## Transport and golgi organization 2 homolog (Tango2) in Rattus norvegicus

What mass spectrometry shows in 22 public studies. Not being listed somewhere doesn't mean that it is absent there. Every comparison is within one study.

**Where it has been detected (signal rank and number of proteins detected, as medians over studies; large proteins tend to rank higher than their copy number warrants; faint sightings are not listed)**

- trigeminal ganglion [#1200 of 4800 (1 study)]
- heart [#1400 of 4500 (6 studies, 1100 to 3400)]
- heart left ventricle [#1400 of 3400 (3 studies, 340 to 2100)]
- right ventricle [#1900 of 5300 (1 study)]
- left ventricle [#2100 of 5400 (1 study)]
- right atrium [#2500 of 5700 (1 study)]
- left atrium [#2600 of 5600 (1 study)]
- kidney [#3500 of 7600 (2 studies, 2900 to 4200)]
- liver [#3300 of 5600 (2 studies, 1900 to 4700)]
- cerebellar white matter [#3100 of 4900 (1 study)]
- frontal cortex [#3100 of 4800 (1 study)]
- hippocampus [#3800 of 6800 (4 studies, 2800 to 4700)]
- medial prefrontal cortex [#3100 of 4500 (1 study)]
- cerebellum molecular layer [#3400 of 5100 (1 study)]
- neurointermediate lobe of pituitary [#4000 of 6800 (1 study)]
- spinal cord [#4200 of 6700 (2 studies, 3900 to 4600)]